# CTAG2, Cancer/testis antigen 2, Homo sapiens

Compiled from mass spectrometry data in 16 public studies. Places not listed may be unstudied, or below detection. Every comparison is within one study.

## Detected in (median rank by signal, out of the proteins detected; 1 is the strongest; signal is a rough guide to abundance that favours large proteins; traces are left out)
* urinary bladder: #450 of 1600 (1 study)
* decidua: #550 of 1900 (1 study)
* chorionic villi: #680 of 1500 (1 study)
* OPM-2 cells: #1600 of 8100 (1 study)
* prostate cancer cells: #3600 of 9600 (1 study)
* 22Rv1 cells: #3000 of 6000 (4 studies, 2200 to 4700)
* HT-1080 cells: #4400 of 8200 (3 studies, 900 to 4900)

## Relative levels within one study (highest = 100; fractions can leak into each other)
* HCC1187 cells 100, SK-BR-3 cells 53, LCC2 cells 13, HCC70 cells 13, down to MCF7 cells 9
* MDA-MB-157 cells 100, SUM149PT cells 17, T47D cells 14, MCF7 cells 13, down to HCC38 cells 9
* HuH-1 cells 100, PLC/PRF/5 cells 49, HepG2 cells 1, HuH-6 cells 1, down to SNU-182 cells 1
* HuH-1 cells 100, PLC/PRF/5 cells 49, HepG2 cells 1, Huh-6 cells 1, down to SNU-182 cells 1

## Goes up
* long-term zinc treatment vs untreated [human 22Rv1 prostate cancer cells]: 1.9x (n=3)
* 22Rv1 prostate cancer cells vs benign RWPE-1 cells, both in MEM [human 22Rv1 prostate cancer cells vs human RWPE-1 benign prostate epithelial cells]: quantified only in 22Rv1 (n=3)
* 8 uM Bortezomib (4 h) vs untreated, proliferative cells [human IMR90 lung fibroblasts]: 1.5x (n=4)

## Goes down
* replicative senescent vs proliferative [NP-40-soluble fraction of human IMR90 lung fibroblasts]: quantified only in Proliferative (n=4)
* replicative senescent vs proliferative [total lysate of human IMR90 lung fibroblasts]: quantified only in Proliferative (n=4)
* DMAG-17 (3 days) vs untreated [proliferative early-passage human IMR90 lung fibroblasts]: 1.8x (n=3)
* serum starvation (0.01% FBS, 1 day) vs complete medium [proliferative early-passage human IMR90 lung fibroblasts]: 1.7x (n=3)
* replicative senescence vs proliferative, both treated with 8 uM Bortezomib for 4 h [human IMR90 lung fibroblasts]: 3.5x (n=4)